== Caenorhabditis elegans Large ribosomal subunit protein uL24 (rpl-26) ==

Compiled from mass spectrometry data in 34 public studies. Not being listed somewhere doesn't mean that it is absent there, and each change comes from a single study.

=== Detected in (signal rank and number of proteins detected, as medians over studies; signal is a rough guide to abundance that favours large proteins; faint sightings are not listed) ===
• whole animal  no. 68 of 4700 (4 studies, 38 to 640)
• gonad  no. 66 of 2500 (1 study)
• whole organism  no. 93 of 3800 (7 studies, 35 to 1100)
• young adult  no. 110 of 4900 (3 studies)
• whole body  no. 130 of 5100 (9 studies, middle half 93 to 240)
• gravid adult  no. 110 of 3400 (1 study)
• whole worm  no. 73 of 1400 (1 study)
• L4 larva  no. 130 of 3800 (2 studies, 110 to 140)
• germline  no. 63 of 720 (1 study)
• intestine  no. 120 of 2100 (1 study)
• adult worm  no. 130 of 2100 (1 study)
• larva  no. 170 of 3300 (1 study)
• dauer larva  no. 400 of 3100 (1 study)
• embryo  no. 440 of 1900 (1 study)

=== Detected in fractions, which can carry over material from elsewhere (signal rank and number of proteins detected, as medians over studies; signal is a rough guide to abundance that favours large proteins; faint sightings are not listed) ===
• L4 larva, mitochondria  no. 65 of 5900 (1 study)
• whole animal, insoluble fraction  no. 54 of 3900 (1 study)
• whole animal, polysomes  no. 48 of 2900 (1 study)
• larva, soluble fraction  no. 65 of 790 (1 study)
• whole-animal lysate, insoluble fraction  no. 130 of 2700 (1 study)
• whole-animal lysate, soluble fraction  no. 190 of 4000 (1 study)

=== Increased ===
• whole daf-2(e1370) mutant Caenorhabditis elegans larvae; L3 larvae (exiting dauer) vs dauer larvae: 4x (n=3)
• soluble fraction of lysate from non-synchronized hsp-17 deletion Caenorhabditis elegans heated at 37 °C; added Sip1 vs no added chaperone: 1.5x (n=4)
• insoluble fraction of lysate from non-synchronized hsp-17 deletion Caenorhabditis elegans heated at 37 °C; added Hsp16.2 vs no added chaperone: 4.2x (n=4)

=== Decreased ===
• single whole adult Caenorhabditis elegans worms; adult day 10 vs adult day 1: 3.1x (n=10)
• single whole adult Caenorhabditis elegans worms; adult day 5 vs adult day 1: 2.8x (n=11)
• insoluble protein aggregates from Caenorhabditis elegans; day 6 vs day 0, wild type: 1.6x (n=3)
• insoluble fraction of lysate from non-synchronized hsp-17 deletion Caenorhabditis elegans heated at 37 °C; added Sip1 vs no added chaperone: 1.8x (n=4)
• whole adult C. elegans worms; day 5 vs day 1 of adulthood, wild type: 2.5x (n=4)
• whole adult C. elegans worms; day 15 vs day 1 of adulthood, wild type: 4.2x (n=4)
• whole adult Caenorhabditis elegans worms fed E. coli HT115; tif-1A RNAi vs control RNAi at adult day 12: 1.8x (n=5)
• whole adult Caenorhabditis elegans worms fed E. coli HT115; adult day 12 vs adult day 2, both control RNAi: 1.6x (n=5)
• whole day-5 adult Caenorhabditis elegans (smg-1 background strain PD8120) grown at 25°C; D76N β2-microglobulin expression vs control strain: 1.9x (n=3)

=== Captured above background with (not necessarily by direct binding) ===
• anti-GFP nanobody pull-downs from embryo extracts of C. elegans expressing GFP-3xFLAG-CMTR-1; GFP-CMTR-1 pull-down vs control beads: 2.5x (n=4)